At3g62810 ((thale cress) hypothetical protein) in Arabidopsis thaliana

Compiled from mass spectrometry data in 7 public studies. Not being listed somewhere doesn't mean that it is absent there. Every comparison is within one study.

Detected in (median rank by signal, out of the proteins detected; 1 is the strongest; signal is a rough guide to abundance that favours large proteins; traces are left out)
* cultured cells: #1500 of 4700 (2 studies, 730 to 2200)
* seedling: #2000 of 5600 (4 studies, 1500 to 2800)

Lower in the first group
* 72 h white light vs 0 h (etiolated) — whole seedlings of Arabidopsis thaliana Col-0 grown 3 days in the dark — 1.5x (n=3)
* nitrogen starvation vs control with nitrogen, in atg8 nine-gene mutant — Arabidopsis thaliana plants — 5x (n=4)